Title: Perfusate metabolites after 4 h of normothermic perfusion: cold-stored versus control pig kidneys

Pig kidneys were either stored for 22 h on ice in a clinical preservation solution (cold ischemia) or flushed and perfused immediately. Both were then perfused ex situ at body temperature with a red blood cell-based fluid. Perfusate after 4 h of perfusion was compared.

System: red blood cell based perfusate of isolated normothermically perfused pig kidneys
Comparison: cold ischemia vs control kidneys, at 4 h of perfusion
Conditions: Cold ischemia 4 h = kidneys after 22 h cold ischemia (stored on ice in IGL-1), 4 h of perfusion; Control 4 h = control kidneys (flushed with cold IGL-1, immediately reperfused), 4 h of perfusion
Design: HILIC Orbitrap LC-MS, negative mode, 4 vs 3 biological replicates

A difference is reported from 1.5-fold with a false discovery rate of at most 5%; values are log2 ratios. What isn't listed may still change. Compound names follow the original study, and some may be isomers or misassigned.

Of 19 compounds compared, none was higher and 7 lower in “Cold ischemia 4 h” than in “Control 4 h”.

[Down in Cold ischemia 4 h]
Arginine; -1.0
Asparagine; -1.0
Ornithine; -1.0
Lysine; -0.7
Tryptophan; -0.7
Tyrosine; -0.6
Threonine; -0.6

Every difference that passed the test is a decrease of about twofold or less, led by arginine, asparagine and ornithine, and then lysine. This suggests that cold-stored kidneys add somewhat less of these amino acids to the perfusate during the first hours.